# Heat shock 70 kDa protein 12A (Hspa12a) in Rattus norvegicus [D3ZC55]

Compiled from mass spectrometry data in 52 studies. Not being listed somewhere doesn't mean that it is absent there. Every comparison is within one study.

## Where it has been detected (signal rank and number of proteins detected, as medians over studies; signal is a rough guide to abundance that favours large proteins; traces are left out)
trigeminal ganglion  no. 69 of 4800 (1 study)
frontal cortex  no. 160 of 5800 (2 studies, 130 to 190)
hippocampus  no. 160 of 4400 (9 studies, middle half 140 to 260)
neocortex  no. 150 of 3300 (1 study)
medial amygdala  no. 180 of 4500 (1 study)
cerebellar white matter  no. 190 of 4900 (1 study)
medial prefrontal cortex  no. 240 of 4500 (1 study)
visual cortex  no. 170 of 1900 (1 study)
nucleus accumbens  no. 300 of 5900 (2 studies, 230 to 380)
spinal cord  no. 370 of 6700 (2 studies, 210 to 530)
neurointermediate lobe of pituitary  no. 430 of 7400 (2 studies, 360 to 500)
cerebellum molecular layer  no. 380 of 5100 (1 study)
cerebral cortex  no. 400 of 3900 (1 study)
brain  no. 410 of 3300 (5 studies, 150 to 590)
glomerulus  no. 580 of 6200 (1 study)
spinal dorsal horn  no. 350 of 1700 (1 study)
cortical neurons  no. 520 of 3300 (2 studies, 470 to 580)
cochlea  no. 410 of 2000 (1 study)
kidney tubules  no. 1100 of 5900 (1 study)
kidney  no. 1100 of 6200 (4 studies, 920 to 1500)
INS-1 cells  no. 1400 of 5000 (1 study)
INS-1E cells  no. 1600 of 6300 (2 studies, 1400 to 1800)
ependymal cells  no. 700 of 1100 (1 study)
lung  no. 2000 of 7600 (2 studies, 1800 to 2200)
heart left ventricle  no. 1600 of 3900 (1 study)
thymus  no. 1600 of 3800 (1 study)
left ventricle  no. 2100 of 5400 (1 study)
cardiomyocytes  no. 2300 of 5500 (1 study)
heart  no. 2200 of 4600 (3 studies, 1100 to 2700)
right ventricle  no. 2300 of 5300 (1 study)
right atrium  no. 2500 of 5700 (1 study)
left atrium  no. 2600 of 5600 (1 study)
submandibular gland  no. 2800 of 4700 (1 study)
heart primordium  no. 4000 of 7200 (1 study)
primitive heart tube  no. 4400 of 7100 (1 study)

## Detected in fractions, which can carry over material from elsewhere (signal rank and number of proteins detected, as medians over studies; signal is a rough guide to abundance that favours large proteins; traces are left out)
frontal cortex, synaptosomes  no. 190 of 6700 (1 study)
hippocampus, synaptoneurosomes  no. 190 of 3800 (1 study)
hippocampus, synaptosomes  no. 210 of 2100 (1 study)
striatum, membranes  no. 240 of 2400 (1 study)
brain, synaptic vesicles  no. 450 of 3200 (1 study)
INS-1E cells, cytoplasm  no. 1400 of 6800 (1 study)
INS-1E cells, nucleus  no. 2300 of 9300 (1 study)
INS-1E cells, membranes  no. 2500 of 9300 (1 study)

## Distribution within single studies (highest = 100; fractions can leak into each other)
kidney 100, lung 33, skeletal muscle 17, testis 7
fractions of INS-1E cells: cytoplasm 100, whole 72, nucleus 47, membranes 40

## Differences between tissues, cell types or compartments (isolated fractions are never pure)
synaptic vesicle fraction vs synaptosome fraction, in Rattus norvegicus brain: 5.7× lower (n=3)
brain vs liver, in Rattus norvegicus: quantified only in brain (n=3)
membrane fraction vs total lysate, in Rattus norvegicus INS-1E cells: 2.1× lower (n=3)
tubules vs glomeruli, after ex vivo perifusion, in Rattus norvegicus: 2.1× lower (n=3)
lung vs kidney, in Rattus norvegicus: 3.2× lower (n=4)
leg muscle vs kidney, in Rattus norvegicus: 5.3× lower (n=4)
testis vs kidney, in Rattus norvegicus: 14× lower (n=4)